thrB (Homoserine kinase) in Helicobacter pylori [Q9ZM48]

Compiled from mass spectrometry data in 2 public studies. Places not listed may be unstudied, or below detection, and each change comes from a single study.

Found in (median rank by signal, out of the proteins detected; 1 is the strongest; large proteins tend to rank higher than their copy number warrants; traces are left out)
  cultured cells: rank 990 of 1900 (2 studies, 700 to 1300)

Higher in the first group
  trypsin shaving vs no trypsin, 10 min, unfixed cells [shaving supernatant of live Helicobacter pylori strain J99 cells]: 2-fold (n=4)
  trypsin shaving vs no trypsin, 20 min, unfixed cells [shaving supernatant of live Helicobacter pylori strain J99 cells]: 2.1-fold (n=4)